## Bos taurus HGS Hepatocyte growth factor-regulated tyrosine kinase substrate

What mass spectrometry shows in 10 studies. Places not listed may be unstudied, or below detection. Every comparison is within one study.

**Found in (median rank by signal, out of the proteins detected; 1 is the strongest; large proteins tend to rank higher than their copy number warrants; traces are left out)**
cumulus cells: rank 300 of 2100 (1 study)
anterior pituitary: rank 860 of 3800 (1 study)
testis: rank 1100 of 4400 (1 study)
kidney: rank 1200 of 5200 (1 study)
submandibular gland: rank 960 of 3100 (1 study)
arcuate nucleus: rank 1300 of 4300 (1 study)
rumen epithelium: rank 1400 of 3000 (1 study)
blastocyst: rank 1500 of 2300 (1 study)
myoblasts: rank 2300 of 4800 (1 study)
granulosa cells: rank 2500 of 4100 (1 study)